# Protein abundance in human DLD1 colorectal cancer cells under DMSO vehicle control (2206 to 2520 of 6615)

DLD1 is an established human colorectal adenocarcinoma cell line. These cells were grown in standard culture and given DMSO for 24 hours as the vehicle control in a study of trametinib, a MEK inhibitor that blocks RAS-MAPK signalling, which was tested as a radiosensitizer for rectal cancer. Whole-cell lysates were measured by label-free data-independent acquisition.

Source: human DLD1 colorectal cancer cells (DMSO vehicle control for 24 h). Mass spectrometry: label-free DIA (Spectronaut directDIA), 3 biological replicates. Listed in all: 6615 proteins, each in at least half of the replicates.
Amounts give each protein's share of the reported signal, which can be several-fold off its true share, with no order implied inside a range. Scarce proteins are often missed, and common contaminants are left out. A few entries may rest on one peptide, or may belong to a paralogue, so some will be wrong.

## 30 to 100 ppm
- Alanine--tRNA ligase, mitochondrial (AARS2)
- ATP-binding cassette sub-family C member 5 (ABCC5)
- Acyl-coenzyme A thioesterase 13 (ACOT13)
- Long-chain-fatty-acid--CoA ligase 4 (ACSL4)
- Acylphosphatase (ACYP1)
- Disintegrin and metalloproteinase domain-containing protein 10 (ADAM10)
- Disintegrin and metalloproteinase domain-containing protein 9 (ADAM9)
- ADP-dependent glucokinase (ADPGK)
- Acylglycerol kinase, mitochondrial (AGK)
- A-kinase anchor protein 8-like (AKAP8L)
- Delta-aminolevulinic acid dehydratase (ALAD)
- Ankyrin repeat domain-containing protein 17 (ANKRD17)
- AP-1 complex subunit mu-1 (AP1M1)
- DNA dC->dU-editing enzyme APOBEC-3C (APOBEC3C)
- Rho GTPase-activating protein 29 (ARHGAP29)
- Rho GTPase-activating protein 5 (ARHGAP5)
- Rho guanine nucleotide exchange factor 10-like protein (ARHGEF10L)
- Rho guanine nucleotide exchange factor 2 (ARHGEF2)
- ADP-ribosylation factor-like protein 2-binding protein (ARL2BP)
- ADP-ribosylation factor-like protein 6-interacting protein 6 (ARL6IP6)
- Armadillo repeat-containing protein 1 (ARMC1)
- Damage-control phosphatase ARMT1 (ARMT1)
- Acid ceramidase (ASAH1)
- ASNSD1 upstream open reading frame protein (ASDURF)
- Histone chaperone ASF1B (ASF1B)
- ATP synthase F(1) complex subunit epsilon, mitochondrial (ATP5F1E/ATP5F1EP2)
- ATR-interacting protein (ATRIP)
- Ataxin-2 (ATXN2)
- Methylglutaconyl-CoA hydratase, mitochondrial (AUH)
- Basal cell adhesion molecule (BCAM)
- 2-oxoisovalerate dehydrogenase subunit beta, mitochondrial (BCKDHB)
- Bridge-like lipid transfer protein family member 3A (BLTP3A)
- Flavin reductase (NADPH) (BLVRB)
- Bromodomain-containing protein 4 (BRD4)
- BRI3-binding protein (BRI3BP)
- BRO1 domain-containing protein BROX (BROX)
- UPF0449 protein C19orf25 (C19orf25)
- Uncharacterized protein C1orf122 (C1orf122)
- Calmodulin-1 (CALM1/CALM2/CALM3)
- Coiled-coil domain-containing protein 124 (CCDC124)
- G2/mitotic-specific cyclin-B1 (CCNB1)
- Cyclin-H (CCNH)
- Cell division cycle protein 16 homolog (CDC16)
- Cell division cycle protein 23 homolog (CDC23)
- Serine/threonine-protein kinase MRCK beta (CDC42BPB)
- Cadherin-17 (CDH17)
- Cyclin-dependent kinase 9 (CDK9)
- Protein cholesin (CHLSN)
- Charged multivesicular body protein 2b (CHMP2B)
- Charged multivesicular body protein 3 (CHMP3)
- Calcineurin B homologous protein 1 (CHP1)
- Probable cytosolic iron-sulfur protein assembly protein CIAO1 (CIAO1)
- Chloride intracellular channel protein 6 (CLIC6/CLIC5)
- 2',3'-cyclic-nucleotide 3'-phosphodiesterase (CNP)
- COMM domain-containing protein 1 (COMMD1)
- Cleavage and polyadenylation specificity factor subunit 3 (CPSF3)
- Quinone oxidoreductase-like protein 1 (CRYZL1)
- Cysteine sulfinic acid decarboxylase (CSAD)
- Casein kinase I isoform delta (CSNK1D)
- Cysteine and glycine-rich protein 1 (CSRP1)
- Cleavage stimulation factor subunit 2 (CSTF2)
- Lysosomal protective protein (CTSA)
- Cullin-1 (CUL1)
- C-X-C motif chemokine 5 (CXCL5)
- m7GpppX diphosphatase (DCPS)
- Dynactin subunit 4 (DCTN4)
- Putative hydrolase DDAH2 (DDAH2)
- Probable ATP-dependent RNA helicase DDX41 (DDX41)
- Probable ATP-dependent RNA helicase DDX49 (DDX49)
- Deoxyhypusine synthase (DHPS)
- Dehydrogenase/reductase SDR family member 7 (DHRS7)
- ATP-dependent RNA helicase DHX30 (DHX30)
- Putative ATP-dependent RNA helicase DHX57 (DHX57)
- Dimethyladenosine transferase (DIMT1)
- Dynein axonemal assembly factor 10 (DNAAF10)
- Mitochondrial import inner membrane translocase subunit TIM14 (DNAJC19)
- DnaJ homolog subfamily C member 21 (DNAJC21)
- Dedicator of cytokinesis protein 5 (DOCK5)
- Dedicator of cytokinesis protein 7 (DOCK7)
- Dedicator of cytokinesis protein 8 (DOCK8)
- Protein Dr1 (DR1)
- tRNA-dihydrouridine(16/17) synthase [NAD(P)(+)]-like (DUS1L)
- Cytoplasmic dynein 1 light intermediate chain 1 (DYNC1LI1)
- Translation initiation factor eIF2B subunit beta (EIF2B2)
- Eukaryotic translation initiation factor 4 gamma 3 (EIF4G3)
- Elongator complex protein 2 (ELP2)
- Endoplasmic reticulum membrane protein complex subunit 7 (EMC7)
- Gamma-enolase (ENO2)
- Band 4.1-like protein 5 (EPB41L5)
- Epsin-1 (EPN1)
- Epidermal growth factor receptor kinase substrate 8 (EPS8)
- Persulfide dioxygenase ETHE1, mitochondrial (ETHE1)
- Exosome complex component RRP46 (EXOSC5)
- Protein FAM50A (FAM50A)
- Protein FAM83H (FAM83H)
- F-box only protein 22 (FBXO22)
- F-box only protein 30 (FBXO30)
- Peptidyl-prolyl cis-trans isomerase FKBP11 (FKBP11)
- Peptidyl-prolyl cis-trans isomerase FKBP2 (FKBP2)
- Flotillin-1 (FLOT1)
- Far upstream element-binding protein 1 (FUBP1)
- 2-amino-3-ketobutyrate coenzyme A ligase, mitochondrial (GCAT)
- Glutaryl-CoA dehydrogenase, mitochondrial (GCDH)
- Glutamate--cysteine ligase catalytic subunit (GCLC)
- Growth hormone-inducible transmembrane protein (GHITM)
- GRB10-interacting GYF protein 2 (GIGYF2)
- Beta-galactosidase (GLB1)
- GMP reductase 2 (GMPR2)
- Guanine nucleotide-binding protein subunit alpha-13 (GNA13)
- Guanine nucleotide-binding protein G(I)/G(S)/G(O) subunit gamma-12 (GNG12)
- Nucleolar GTP-binding protein 2 (GNL2)
- N-acetylglucosamine-6-sulfatase (GNS)
- GPN-loop GTPase 1 (GPN1)
- Retinoic acid-induced protein 3 (GPRC5A)
- Growth factor receptor-bound protein 2 (GRB2)
- Glycogen synthase kinase-3 alpha (GSK3A)
- Glutathione transferase zeta 1 (Maleylacetoacetate isomerase), isoform CRA_c (GSTZ1)
- GTP-binding protein 10 (GTPBP10)
- Beta-glucuronidase (GUSB)
- Histone H1.10 (H1-10)
- HAUS augmin-like complex subunit 5 (HAUS5)
- Histone deacetylase 1 (HDAC1)
- 5'-deoxynucleotidase HDDC2 (HDDC2)
- E3 ubiquitin-protein ligase HECTD1 (HECTD1)
- Protein HGH1 homolog (HGH1)
- 3-hydroxyisobutyrate dehydrogenase, mitochondrial (HIBADH)
- 3-hydroxyisobutyryl-CoA hydrolase, mitochondrial (HIBCH)
- Hypoxia-inducible factor 1-alpha inhibitor (HIF1AN)
- Huntingtin-interacting protein 1 (HIP1)
- Protein Hook homolog 2 (HOOK2)
- Protein Hook homolog 3 (HOOK3)
- Interleukin-25 (IL25)
- U3 small nucleolar ribonucleoprotein protein IMP3 (IMP3)
- Inositol monophosphatase 1 (IMPA1)
- Isovaleryl-CoA dehydrogenase, mitochondrial (IVD)
- Histone acetyltransferase KAT8 (KAT8)
- BTB/POZ domain-containing protein KCTD5 (KCTD5)
- Kinesin-like protein KIFC1 (KIFC1)
- Importin subunit alpha-5 (KPNA1)
- Inner nuclear membrane protein Man1 (LEMD3)
- Legumain (LGMN)
- LIM domain kinase 1 (LIMK1)
- LIM and cysteine-rich domains protein 1 (LMCD1)
- Leucine-rich repeat-containing protein 58 (LRRC58)
- U6 snRNA-associated Sm-like protein LSm3 (LSM3)
- U6 snRNA-associated Sm-like protein LSm8 (LSM8)
- Mannosyl-oligosaccharide 1,2-alpha-mannosidase IB (MAN1A2)
- MARCKS-related protein (MARCKSL1)
- Methyl-CpG-binding domain protein 2 (MBD2)
- Mini-chromosome maintenance complex-binding protein (MCMBP)
- Mediator of RNA polymerase II transcription subunit 8 (MED8)
- eEF1A lysine and N-terminal methyltransferase (METTL13)
- MICOS complex subunit MIC13 (MICOS13)
- MOB-like protein phocein (MOB4)
- Large ribosomal subunit protein uL4m (MRPL4)
- Large ribosomal subunit protein bL9m (MRPL9)
- Small ribosomal subunit protein mS31 (MRPS31)
- Myocardin-related transcription factor A (MRTFA)
- DNA mismatch repair protein Msh2 (MSH2)
- Protein misato homolog 1 (MSTO1)
- Protein LYRIC (MTDH)
- Transcription termination factor 3, mitochondrial (MTERF3)
- Mitochondrial fission process protein 1 (MTFP1)
- Metaxin-1 (MTX1)
- N-alpha-acetyltransferase 25, NatB auxiliary subunit (NAA25)
- Nucleus accumbens-associated protein 1 (NACC1)
- Alpha-N-acetylgalactosaminidase (NAGA)
- Nuclear cap-binding protein subunit 3 (NCBP3)
- SH2/SH3 adapter protein NCK1 (NCK1)
- Cytochrome c oxidase subunit NDUFA4 (NDUFA4)
- NADH dehydrogenase [ubiquinone] 1 subunit C2 (NDUFC2)
- E3 ubiquitin-protein ligase NEDD4-like (NEDD4L)
- Serine/threonine-protein kinase Nek9 (NEK9)
- Negative elongation factor B (NELFB)
- Ribosome quality control complex subunit NEMF (NEMF)
- Cysteine desulfurase (NFS1)
- Nucleolar protein 10 (NOL10)
- Nuclear pore complex-interacting protein family member B15 (NPIPB15)
- COUP transcription factor 2 (NR2F2)
- 5'-nucleotidase (NT5E)
- NudC domain-containing protein 3 (NUDCD3)
- Nuclear pore complex protein Nup205 (NUP205)
- Nucleoporin Nup43 (NUP43)
- Nuclear pore glycoprotein p62 (NUP62)
- Nucleoredoxin (NXN)
- OCIA domain-containing protein 2 (OCIAD2)
- Optic atrophy 3 protein (OPA3)
- Prolyl 4-hydroxylase subunit alpha-1 (P4HA1)
- Protein PAT1 homolog 1 (PATL1)
- Proline-, glutamic acid- and leucine-rich protein 1 (PELP1)
- Geranylgeranyl transferase type-1 subunit beta (PGGT1B)
- Phosphatase and actin regulator 4 (PHACTR4)
- PHD finger-like domain-containing protein 5A (PHF5A)
- Phosphorylase b kinase regulatory subunit beta (PHKB)
- Presequence protease, mitochondrial (PITRM1)
- Procollagen-lysine,2-oxoglutarate 5-dioxygenase 1 (PLOD1)
- Bifunctional polynucleotide phosphatase/kinase (PNKP)
- Pogo transposable element with ZNF domain (POGZ)
- DNA polymerase delta subunit 2 (POLD2)
- Polymerase delta-interacting protein 2 (POLDIP2)
- DNA-directed RNA polymerase I subunit RPA2 (POLR1B)
- Peptidyl-prolyl cis-trans isomerase-like 1 (PPIL1)
- Periplakin (PPL)
- Serine/threonine-protein phosphatase 2A 56 kDa regulatory subunit alpha isoform (PPP2R5A)
- Exopolyphosphatase PRUNE1 (PRUNE1)
- Proteasome activator complex subunit 4 (PSME4)
- Proteasome assembly chaperone 2 (PSMG2)
- Prostaglandin F2 receptor negative regulator (PTGFRN)
- Inactive tyrosine-protein kinase 7 (PTK7)
- Tyrosine-protein phosphatase non-receptor type 2 (PTPN2)
- Tyrosine-protein phosphatase non-receptor type 9 (PTPN9)
- Pumilio homolog 3 (PUM3)
- Transcriptional activator protein Pur-alpha (PURA)
- Dihydropteridine reductase (QDPR)
- Ras-related protein Rab-13 (RAB13)
- Ras-related protein Rab-3B (RAB3B)
- Geranylgeranyl transferase type-2 subunit alpha (RABGGTA)
- Double-strand-break repair protein rad21 homolog (RAD21)
- mRNA export factor RAE1 (RAE1)
- Ras-related protein Ral-A (RALA)
- Rap guanine nucleotide exchange factor 6 (RAPGEF6)
- Histone-binding protein RBBP4 (RBBP4)
- RNA-binding protein 15 (RBM15)
- RNA-binding protein 3 (RBM3)
- RNA 3'-terminal phosphate cyclase-like protein (RCL1)
- Receptor expression-enhancing protein 6 (REEP6)
- Transcription factor p65 (RELA)
- All-trans-retinol 13,14-reductase (RETSAT)
- Rho-related GTP-binding protein RhoF (RHOF)
- E3 ubiquitin-protein ligase RNF114 (RNF114)
- Ribonuclease P protein subunit p30 (RPP30)
- Regulation of nuclear pre-mRNA domain-containing protein 1A (RPRD1A)
- Ras-related GTP-binding protein A (RRAGA)
- Ribonucleoside-diphosphate reductase subunit M2 B (RRM2B)
- RRP15-like protein (RRP15)
- Probable ribosome biogenesis protein RLP24 (RSL24D1)
- RNA 3'-terminal phosphate cyclase (RTCA)
- NAD(P)H oxidoreductase RTN4IP1, mitochondrial (RTN4IP1)
- Protein strawberry notch homolog 1 (SBNO1)
- Protein SCAF11 (SCAF11)
- Secernin-1 (SCRN1)
- Protein SDA1 homolog (SDAD1)
- Stromal cell-derived factor 2-like protein 1 (SDF2L1)
- Protein transport protein Sec24B (SEC24B)
- Selenide, water dikinase 1 (SEPHS1)
- Sideroflexin-2 (SFXN2)
- SAGA-associated factor 29 (SGF29)
- SH3 domain-containing kinase-binding protein 1 (SH3KBP1)
- Zinc transporter 7 (SLC30A7)
- SAFB-like transcription modulator (SLTM)
- SWI/SNF-related matrix-associated actin-dependent regulator of chromatin subfamily B member 1 (SMARCB1)
- Structural maintenance of chromosomes flexible hinge domain-containing protein 1 (SMCHD1)
- Survival of motor neuron-related-splicing factor 30 (SMNDC1)
- Acid sphingomyelinase-like phosphodiesterase 3b (SMPDL3B)
- Spermine synthase (SMS)
- Small nuclear ribonucleoprotein E (SNRPE)
- Spastin (SPAST)
- Kunitz-type protease inhibitor 1 (SPINT1)
- 28S rRNA (uridine-N(3))-methyltransferase (SPOUT1)
- Serine/threonine-protein kinase 38-like (STK38L)
- Syntaxin-12 (STX12)
- Syntaxin-binding protein 1 (STXBP1)
- Syntaxin-binding protein 3 (STXBP3)
- Small ubiquitin-related modifier 1 (SUMO1)
- Transcription elongation factor SPT5 (SUPT5H)
- Surfeit locus protein 4 (SURF4)
- Symplekin (SYMPK)
- TGF-beta-activated kinase 1 and MAP3K7-binding protein 1 (TAB1)
- Transcription initiation factor TFIID subunit 7 (TAF7)
- Tapasin (TAPBP)
- Threonine--tRNA ligase, mitochondrial (TARS2)
- Deoxyribonuclease TATDN1 (TATDN1)
- Tax1-binding protein 3 (TAX1BP3)
- TBC1 domain family member 15 (TBC1D15)
- Tubulin-specific chaperone C (TBCC)
- Tubulin-specific chaperone E (TBCE)
- Alpha-globin transcription factor CP2 (TFCP2)
- THO complex subunit 1 (THOC1)
- Transmembrane 9 superfamily member 4 (TM9SF4)
- Calcium load-activated calcium channel (TMCO1)
- Porimin (TMEM123)
- Protein disulfide-isomerase TMX3 (TMX3)
- Target of EGR1 protein 1 (TOE1)
- Mitochondrial import receptor subunit TOM20 homolog (TOMM20)
- Thiopurine S-methyltransferase (TPMT)
- Trafficking protein particle complex subunit 2-like protein (TRAPPC2L)
- Trafficking protein particle complex subunit 3 (TRAPPC3)
- E3 ubiquitin-protein ligase TRIM33 (TRIM33)
- tRNA (guanine(37)-N(1))-methyltransferase (TRMT5)
- tRNA-splicing endonuclease subunit Sen34 (TSEN34)
- Transcription termination factor 2 (TTF2)
- Uveal autoantigen with coiled-coil domains and ankyrin repeats (UACA)
- Ubiquitin-protein ligase E3A (UBE3A)
- Ubiquitin carboxyl-terminal hydrolase isozyme L3 (UCHL3)
- Ubiquitin-fold modifier-conjugating enzyme 1 (UFC1)
- Protein unc-13 homolog D (UNC13D)
- Uroporphyrinogen decarboxylase (UROD)
- Ubiquitin carboxyl-terminal hydrolase 39 (USP39)
- U3 small nucleolar RNA-associated protein 14 homolog A (UTP14A)
- U3 small nucleolar RNA-associated protein 6 homolog (UTP6)
- Vesicle-associated membrane protein 7 (VAMP7)
- Prefoldin subunit 3 (VBP1)
- Deubiquitinating protein VCPIP1 (VCPIP1)
- Wings apart-like protein homolog (WAPL)
- Tryptophan--tRNA ligase, mitochondrial (WARS2)
- WD repeat-containing protein 11 (WDR11)
- WD repeat-containing protein 5 (WDR5)
- Synaptobrevin homolog YKT6 (YKT6)
- ATP-dependent zinc metalloprotease YME1L1 (YME1L1)
- Threonylcarbamoyl-AMP synthase (YRDC)
- YTH domain-containing family protein 3 (YTHDF3)
- Zinc finger CCCH domain-containing protein 11A (ZC3H11A)
- Zinc finger CCCH domain-containing protein 14 (ZC3H14)
- Cytoplasmic 60S subunit biogenesis factor ZNF622 (ZNF622)
- Zinc finger protein ZPR1 (ZPR1)